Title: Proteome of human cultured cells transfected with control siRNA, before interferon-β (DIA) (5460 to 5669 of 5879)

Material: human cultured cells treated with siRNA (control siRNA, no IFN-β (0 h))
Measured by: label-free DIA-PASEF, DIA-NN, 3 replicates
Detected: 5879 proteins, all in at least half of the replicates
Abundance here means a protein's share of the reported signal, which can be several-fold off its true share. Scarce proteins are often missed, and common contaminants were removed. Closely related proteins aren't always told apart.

gene_name	accession	description	share (ppm)	found_in
RABEP2	Q9H5N1	Rab GTPase-binding effector protein 2	15	3/3
USP16	Q9Y5T5	Ubiquitin carboxyl-terminal hydrolase 16	15	3/3
MBOAT2	Q6ZWT7	Membrane-bound glycerophospholipid O-acyltransferase 2	15	3/3
Mgu	P10746	Uroporphyrinogen-III synthase	15	3/3
MAP4K3	Q8IVH8	Mitogen-activated protein kinase kinase kinase kinase 3	15	3/3
NFKB1	P19838	Nuclear factor NF-kappa-B p105 subunit	15	3/3
FZD6	O60353	Frizzled-6	15	3/3
PHF12	Q96QT6	PHD finger protein 12	15	3/3
GPATCH11	Q8N954	G patch domain-containing protein 11	15	3/3
HSCB	Q8IWL3	Iron-sulfur cluster co-chaperone protein HscB	15	3/3
SCYL3	Q8IZE3	Protein-associating with the carboxyl-terminal domain of ezrin	15	3/3
VPS33A	Q96AX1	Vacuolar protein sorting-associated protein 33A	15	3/3
BRAP	Q7Z569	BRCA1-associated protein	15	3/3
PIK3C2B	O00750	Phosphatidylinositol 4-phosphate 3-kinase C2 domain-containing subunit beta	15	3/3
MAEA	Q7L5Y9	E3 ubiquitin-protein transferase MAEA	15	3/3
LAMTOR5	O43504	Ragulator complex protein LAMTOR5	15	3/3
ALDOB	P05062	Fructose-bisphosphate aldolase B	15	2/3
ZHX2	Q9Y6X8	Zinc fingers and homeoboxes protein 2	14	3/3
RPP40	O75818	Ribonuclease P protein subunit p40	14	3/3
KANSL1	Q7Z3B3	KAT8 regulatory NSL complex subunit 1	14	3/3
TRIM3	O75382	Tripartite motif-containing protein 3	14	3/3
SPRED1	Q7Z699	Sprouty-related, EVH1 domain-containing protein 1	14	2/3
PDPK1	O15530	3-phosphoinositide-dependent protein kinase 1	14	3/3
PHPT1	Q9NRX4	14 kDa phosphohistidine phosphatase	14	3/3
KMT2A	Q03164	Histone-lysine N-methyltransferase 2A	14	3/3
RAP2A	P10114	Ras-related protein Rap-2a	14	3/3
PAK1	Q13153	Serine/threonine-protein kinase PAK 1	14	3/3
OMA1	Q96E52	Metalloendopeptidase OMA1, mitochondrial	14	2/3
IFIT5	Q13325	Interferon-induced protein with tetratricopeptide repeats 5	14	2/3
PTPN6	P29350	Tyrosine-protein phosphatase non-receptor type 6	14	3/3
RBM15B	Q8NDT2	Putative RNA-binding protein 15B	14	2/3
CTTNBP2NL	Q9P2B4	CTTNBP2 N-terminal-like protein	14	3/3
FADD	Q13158	FAS-associated death domain protein	14	2/3
GID8	Q9NWU2	Glucose-induced degradation protein 8 homolog	14	3/3
CABIN1	Q9Y6J0	Calcineurin-binding protein cabin-1	14	2/3
ABTB3	A6QL63	Ankyrin repeat- and BTB/POZ domain-containing protein 3	14	3/3
ARG1	P05089	Arginase-1	14	2/3
RNF14	Q9UBS8	E3 ubiquitin-protein ligase RNF14	14	3/3
ATR	Q13535	Serine/threonine-protein kinase ATR	14	3/3
DNAJB2	P25686	DnaJ homolog subfamily B member 2	14	3/3
AZI2	Q9H6S1	5-azacytidine-induced protein 2	14	3/3
NGRN	Q9NPE2	Neugrin	14	3/3
KIN	O60870	DNA/RNA-binding protein KIN17	14	3/3
CNNM2	Q9H8M5	Metal transporter CNNM2	14	3/3
SH3D19	Q5HYK7	SH3 domain-containing protein 19	14	3/3
ZFYVE19	Q96K21	Abscission/NoCut checkpoint regulator	14	3/3
QRICH1	Q2TAL8	Transcriptional regulator QRICH1	14	3/3
NMD3	Q96D46	60S ribosomal export protein NMD3	14	3/3
STIM2	Q9P246	Stromal interaction molecule 2	14	3/3
CENPH	Q9H3R5	Centromere protein H	14	3/3
WDR20	Q8TBZ3	WD repeat-containing protein 20	14	3/3
SEMA3B	Q13214	Semaphorin-3B	14	3/3
ARRDC1	Q8N5I2	Arrestin domain-containing protein 1	14	3/3
TNRC6B	Q9UPQ9	Trinucleotide repeat-containing gene 6B protein	14	3/3
PBLD	P30039	Phenazine biosynthesis-like domain-containing protein	14	2/3
MLLT3	P42568	Protein AF-9	14	3/3
FIGNL1	Q6PIW4	Fidgetin-like protein 1	14	3/3
SLC25A21	Q9BQT8	Mitochondrial 2-oxodicarboxylate carrier	14	3/3
INIP	Q9NRY2	SOSS complex subunit C	14	3/3
FHIP2A	Q5W0V3	FHF complex subunit HOOK interacting protein 2A	14	3/3
IFT81	Q8WYA0	Intraflagellar transport protein 81 homolog	14	3/3
CASC3	O15234	Protein CASC3	14	3/3
CA9	Q16790	Carbonic anhydrase 9	14	3/3
YEATS2	Q9ULM3	YEATS domain-containing protein 2	14	3/3
FNBP1L	Q5T0N5	Formin-binding protein 1-like	14	3/3
PNKD	Q8N490	Probable thioesterase PNKD	14	3/3
NMT2	O60551	Glycylpeptide N-tetradecanoyltransferase 2	13	3/3
ARIH2	O95376	E3 ubiquitin-protein ligase ARIH2	13	3/3
RPIA	P49247	Ribose-5-phosphate isomerase	13	3/3
ABHD17B	Q5VST6	Alpha/beta hydrolase domain-containing protein 17B	13	3/3
AFTPH	Q6ULP2	Aftiphilin	13	3/3
ARID4B	Q4LE39	AT-rich interactive domain-containing protein 4B	13	3/3
MGAT5	Q09328	Alpha-1,6-mannosylglycoprotein 6-beta-N-acetylglucosaminyltransferase A	13	2/3
TPPP	O94811	Tubulin polymerization-promoting protein	13	2/3
DDX59	Q5T1V6	Probable ATP-dependent RNA helicase DDX59	13	3/3
USP42	Q9H9J4	Ubiquitin carboxyl-terminal hydrolase 42	13	3/3
ERCC3	P19447	General transcription and DNA repair factor IIH helicase/translocase subunit XPB	13	3/3
RIPK1	Q13546	Receptor-interacting serine/threonine-protein kinase 1	13	3/3
HK2	P52789	Hexokinase-2	13	3/3
TCEAL3	Q969E4	Transcription elongation factor A protein-like 3	13	3/3
CEP170B	Q9Y4F5	Centrosomal protein of 170 kDa protein B	13	3/3
BLTP3B	A0JNW5	Bridge-like lipid transfer protein family member 3B	13	3/3
EPC1	Q9H2F5	Enhancer of polycomb homolog 1	13	3/3
GARRE1	O15063	Granule associated Rac and RHOG effector protein 1	13	3/3
TNC	P24821	Tenascin	13	2/3
ARHGAP35	Q9NRY4	Rho GTPase-activating protein 35	13	3/3
DENND4A	Q7Z401	C-myc promoter-binding protein	13	3/3
ITGB3	P05106	Integrin beta-3	13	3/3
KIF3B	O15066	Kinesin-like protein KIF3B	13	3/3
GTF2H3	Q13889	General transcription factor IIH subunit 3	13	3/3
GIT2	Q14161	ARF GTPase-activating protein GIT2	13	3/3
MICALL1	Q8N3F8	MICAL-like protein 1	13	3/3
TRIM5	Q9C035	Tripartite motif-containing protein 5	13	3/3
ANGEL1	Q9UNK9	Protein angel homolog 1	13	3/3
DOCK4	Q8N1I0	Dedicator of cytokinesis protein 4	13	3/3
ADCK5	Q3MIX3	Uncharacterized aarF domain-containing protein kinase 5	13	3/3
ARFRP1	Q13795	ADP-ribosylation factor-related protein 1	13	3/3
HAVCR1	Q96D42	Hepatitis A virus cellular receptor 1	13	3/3
HEATR5B	Q9P2D3	HEAT repeat-containing protein 5B	13	3/3
TAF3	Q5VWG9	Transcription initiation factor TFIID subunit 3	13	3/3
SH2D4A	Q9H788	SH2 domain-containing protein 4A	13	3/3
VPS36	Q86VN1	Vacuolar protein-sorting-associated protein 36	13	3/3
PRCC	Q92733	Proline-rich protein PRCC	13	3/3
HDGFL3	Q9Y3E1	Hepatoma-derived growth factor-related protein 3	13	3/3
RSBN1	Q5VWQ0	Lysine-specific demethylase 9	13	3/3
ZNF629	Q9UEG4	Zinc finger protein 629	13	3/3
KDM1B	Q8NB78	Lysine-specific histone demethylase 2	13	3/3
ARFGEF3	Q5TH69	Brefeldin A-inhibited guanine nucleotide-exchange protein 3	12	3/3
PARG	Q86W56	Poly(ADP-ribose) glycohydrolase	12	3/3
KANK1	Q14678	KN motif and ankyrin repeat domain-containing protein 1	12	2/3
TCEAL4	Q96EI5	Transcription elongation factor A protein-like 4	12	3/3
SLC16A4	O15374	Monocarboxylate transporter 5	12	3/3
DUS3L	Q96G46	tRNA-dihydrouridine(47) synthase [NAD(P)(+)]-like	12	3/3
PIGQ	Q9BRB3	Phosphatidylinositol N-acetylglucosaminyltransferase subunit Q	12	3/3
MED27	Q6P2C8	Mediator of RNA polymerase II transcription subunit 27	12	3/3
MAF1	Q9H063	Repressor of RNA polymerase III transcription MAF1 homolog	12	3/3
MRTFA	Q969V6	Myocardin-related transcription factor A	12	3/3
BRD7	Q9NPI1	Bromodomain-containing protein 7	12	3/3
METTL8	Q9H825	tRNA N(3)-cytidine methyltransferase METTL8, mitochondrial	12	3/3
UBE3B	Q7Z3V4	Ubiquitin-protein ligase E3B	12	3/3
KATNB1	Q9BVA0	Katanin p80 WD40 repeat-containing subunit B1	12	3/3
DUSP4	Q13115	Dual specificity protein phosphatase 4	12	2/3
GSE1	Q14687	Genetic suppressor element 1	12	3/3
ALKBH1	Q13686	Nucleic acid dioxygenase ALKBH1	12	3/3
RARRES1	P49788	Retinoic acid receptor responder protein 1	12	3/3
PPT1	P50897	Palmitoyl-protein thioesterase 1	12	3/3
VPS13B	Q7Z7G8	Intermembrane lipid transfer protein VPS13B	12	3/3
GTPBP2	Q9BX10	GTP-binding protein 2	12	3/3
MTMR3	Q13615	Phosphatidylinositol-3,5-bisphosphate 3-phosphatase MTMR3	12	3/3
SSH1	Q8WYL5	Protein phosphatase Slingshot homolog 1	12	3/3
DMXL2	Q8TDJ6	DmX-like protein 2	12	3/3
KIAA1549	Q9HCM3	UPF0606 protein KIAA1549	12	3/3
MAFF	Q9ULX9	Transcription factor MafF	12	3/3
MRFAP1	Q9Y605	MORF4 family-associated protein 1	12	3/3
SEPTIN6	Q14141	Septin-6	12	3/3
SP110	Q9HB58	Sp110 nuclear body protein	12	3/3
FAM83G	A6ND36	Protein FAM83G	12	3/3
APC	P25054	Adenomatous polyposis coli protein	12	3/3
WDR59	Q6PJI9	GATOR2 complex protein WDR59	11	2/3
ABCD4	O14678	Lysosomal cobalamin transporter ABCD4	11	3/3
SNX13	Q9Y5W8	Sorting nexin-13	11	3/3
ZNF593	O00488	Zinc finger protein 593	11	3/3
GRB14	Q14449	Growth factor receptor-bound protein 14	11	3/3
MED29	Q9NX70	Mediator of RNA polymerase II transcription subunit 29	11	3/3
PHF2	O75151	Lysine-specific demethylase PHF2	11	3/3
CASP6	P55212	Caspase-6	11	3/3
IRS1	P35568	Insulin receptor substrate 1	11	3/3
THBS4	P35443	Thrombospondin-4	11	3/3
FAM111B	Q6SJ93	Serine protease FAM111B	11	3/3
ZBTB11	O95625	Zinc finger and BTB domain-containing protein 11	11	3/3
RAPH1	Q70E73	Ras-associated and pleckstrin homology domains-containing protein 1	11	3/3
PKN1	Q16512	Serine/threonine-protein kinase N1	11	3/3
MRC2	Q9UBG0	C-type mannose receptor 2	11	3/3
TSC22D2	O75157	TSC22 domain family protein 2	11	3/3
TTC28	Q96AY4	Tetratricopeptide repeat protein 28	11	3/3
SMIM7	Q9BQ49	Small integral membrane protein 7	11	3/3
SARG	Q9BW04	Specifically androgen-regulated gene protein	11	3/3
RPAP1	Q9BWH6	RNA polymerase II-associated protein 1	11	3/3
AKT1	P31749	RAC-alpha serine/threonine-protein kinase	11	3/3
RFX7	Q2KHR2	DNA-binding protein RFX7	11	3/3
GATAD1	Q8WUU5	GATA zinc finger domain-containing protein 1	11	3/3
SCAP	Q12770	Sterol regulatory element-binding protein cleavage-activating protein	11	3/3
TAPBPL	Q9BX59	Tapasin-related protein	11	3/3
SPAG5	Q96R06	Sperm-associated antigen 5	11	3/3
ELL	P55199	RNA polymerase II elongation factor ELL	11	3/3
USP32	Q8NFA0	Ubiquitin carboxyl-terminal hydrolase 32	11	3/3
MEGF8	Q7Z7M0	Multiple epidermal growth factor-like domains protein 8	11	3/3
FSTL3	O95633	Follistatin-related protein 3	11	3/3
ZDHHC18	Q9NUE0	Palmitoyltransferase ZDHHC18	11	2/3
LGALS9	O00182	Galectin-9	11	2/3
BAG1	Q99933	BAG family molecular chaperone regulator 1	11	3/3
DPYD	Q12882	Dihydropyrimidine dehydrogenase [NADP(+)]	11	3/3
BIN1	O00499	Myc box-dependent-interacting protein 1	10	3/3
CBR3	O75828	Carbonyl reductase [NADPH] 3	10	3/3
NPIPB11	E5RHQ5	Nuclear pore complex-interacting protein family member B11	10	3/3
RIN2	Q8WYP3	Ras and Rab interactor 2	10	3/3
ATP2B2	Q01814	Plasma membrane calcium-transporting ATPase 2	10	2/3
TTC5	Q8N0Z6	Tetratricopeptide repeat protein 5	10	3/3
CCDC9B	Q6ZUT6	Coiled-coil domain-containing protein 9B	10	3/3
ERCC6L	Q2NKX8	DNA excision repair protein ERCC-6-like	10	3/3
PANK2	Q9BZ23	Pantothenate kinase 2, mitochondrial	10	3/3
CLCN5	P51795	H(+)/Cl(-) exchange transporter 5	10	3/3
HPS5	Q9UPZ3	BLOC-2 complex member HPS5	10	3/3
TLE3	Q04726	Transducin-like enhancer protein 3	10	3/3
PGK2	P07205	Phosphoglycerate kinase 2	10	2/3
LIMD1	Q9UGP4	LIM domain-containing protein 1	10	3/3
PTPRG	P23470	Receptor-type tyrosine-protein phosphatase gamma	10	3/3
SSH3	Q8TE77	Protein phosphatase Slingshot homolog 3	10	2/3
TTK	P33981	Dual specificity protein kinase TTK	10	3/3
TNFAIP8	O95379	Tumor necrosis factor alpha-induced protein 8	10	3/3
MTMR1	Q13613	Phosphatidylinositol-3-phosphate phosphatase MTMR1	9.9	3/3
LAMB2	P55268	Laminin subunit beta-2	9.9	3/3
VPS37B	Q9H9H4	Vacuolar protein sorting-associated protein 37B	9.9	3/3
KDM4B	O94953	Lysine-specific demethylase 4B	9.9	3/3
TBC1D13	Q9NVG8	TBC1 domain family member 13	9.9	3/3
BLOC1S4	Q9NUP1	Biogenesis of lysosome-related organelles complex 1 subunit 4	9.8	3/3
SYNJ2	O15056	Synaptojanin-2	9.8	3/3
SCD5	Q86SK9	Stearoyl-CoA desaturase 5	9.8	3/3
SLC9A1	P19634	Sodium/hydrogen exchanger 1	9.8	3/3
C1orf198	Q9H425	Uncharacterized protein C1orf198	9.7	2/3
PHC1	P78364	Polyhomeotic-like protein 1	9.6	3/3
SP1	P08047	Transcription factor Sp1	9.6	3/3
UBXN7	O94888	UBX domain-containing protein 7	9.6	2/3
BMPR2	Q13873	Bone morphogenetic protein receptor type-2	9.5	3/3
STAT2	P52630	Signal transducer and activator of transcription 2	9.5	3/3
RALGAPA1	Q6GYQ0	Ral GTPase-activating protein subunit alpha-1	9.5	2/3
NQO2	P16083	Ribosyldihydronicotinamide dehydrogenase [quinone]	9.5	3/3
ATG13	O75143	Autophagy-related protein 13	9.5	3/3
EML3	Q32P44	Echinoderm microtubule-associated protein-like 3	9.5	2/3
NUS1	Q96E22	Dehydrodolichyl diphosphate synthase complex subunit NUS1	9.4	3/3